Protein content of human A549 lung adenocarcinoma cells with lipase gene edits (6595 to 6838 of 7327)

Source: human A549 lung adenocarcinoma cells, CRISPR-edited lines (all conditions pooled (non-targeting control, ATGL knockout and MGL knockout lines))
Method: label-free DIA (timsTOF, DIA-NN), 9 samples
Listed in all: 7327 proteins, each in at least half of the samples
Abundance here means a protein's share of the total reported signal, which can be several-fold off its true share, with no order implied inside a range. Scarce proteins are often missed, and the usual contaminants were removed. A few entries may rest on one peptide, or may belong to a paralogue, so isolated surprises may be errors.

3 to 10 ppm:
ABTB2
ACBD7
ADGRA3
AGAP1
AKTIP
ANGEL1
ANKRD11
ANKRD2
AP5B1
ARHGAP39
ARHGAP42
ARHGEF17
ASPM
ASXL2
ATAD2B
ATP6V0C
ATRIP
BAZ2B
BCOR
BET1
BIN3
BMPR1A
BRIP1
C2CD3
CACNA1B
CAMK1D
CAMKK1
CAMSAP3
CAPN15
CASP9
CCDC91
CCDC9B
CCNL1
CDH6
CDR2
CELSR1
CEP44
CFAP418
CLASRP
CLCN3
CLEC3B
CLIP4
CLK2
CLTCL1
CMTM4
CNNM1
COA1
COL12A1
CPN1
CPNE4
CRELD1
CTSF
CYB5R4
DALRD3
DENND3
DGKZ
DMWD
DNAJC16
DPH6
DTNBP1
EDARADD
EFR3B
EIF2AK3
EIF4EBP2
EOGT
ETV3
FANCG
FBXL8
FBXO2
FCGRT
FCSK
FGD1
FGFR1
FIRRM
FRA10AC1
FZD6
GAS2L3
GLUD2
GNPTAB
GPSM1
GRB14
HAUS7
HCN2
HDAC8
HGFAC
HMG20B
HSCB
IFRD2
IFT20
IGFBP6
IL1RAP
IRF9
ITFG1
ITGB1BP1
ITGB3BP
ITPR2
ITSN1
JOSD2
KBTBD11
KCTD21
KDELR2
KLHL22
L1CAM
L3MBTL3
LMF1
LPIN2
LRATD2
LRIF1
MAP2K5
MAP3K11
MAST2
MDK
MGLL
MINDY1
MLLT10
MSANTD2
MT-ND1
MTF2
MTNAP1
MYO9A
NDEL1
NDUFAF1
NECTIN3
NEK4
NEURL4
NFIA
NHSL1
NKIRAS1
NMES1
NOCT
NOMO3/NOMO2
NPHP3
NRSN2
NSL1
NTAQ1
NUDT8
ORMDL3
OSBPL5
OXNAD1
P2RX4
PAAT
PAPPA
PCGF3
PCNT
PHC1
PIAS3
PIGM
PJA2
PKNOX1
PLBD1
PPP1R15B
PPTC7
PREX1
PRKAB1
PRKCQ
PRXL2B
PSRC1
PTPRK
PYROXD1
PYROXD2
RAB3IP
RAD1
RAD51
RANGRF
RASA2
RC3H1
RC3H2
RCOR3
RFX5
RGS3
RHBDD2
RLIM
RNASE4
RNASEH1
RNF170
ROBO1
RP9
RRAD
RTKN
SAPCD2
SARAF
SENP6
SERPINF1
SESTD1
SH3PXD2A
SHARPIN
SHFL
SLC2A13
SLC37A4
SLC39A14
SMCR8
SNAP47
SNAPC4
SNCG
SNX13
SNX30
SPACA9
SPOP
SPPL2A
SPRY4
SSH1
STARD10
STIM2
STMP1/CEP85L
STRIP2
SYDE1
SYTL2
SZT2
TAF9B
TBC1D22B
TECPR2
TFAP2C
THBD
TIMP2
TMBIM6
TMCC1
TMUB2
TPK1
TRAF1
TRAF3IP1
TRAF4
TRIM41
TRIM9
TTC33
TUBGCP6
UBE2J2
UBE2W
UBN1
UBN2
UCK1
USP1
USP6NL
VLDLR
WDR73
WFIKKN2
WNT7B
YEATS2
ZC3H10
ZCRB1
ZFYVE27
ZHX2
ZNF324
ZNF580
ZNF668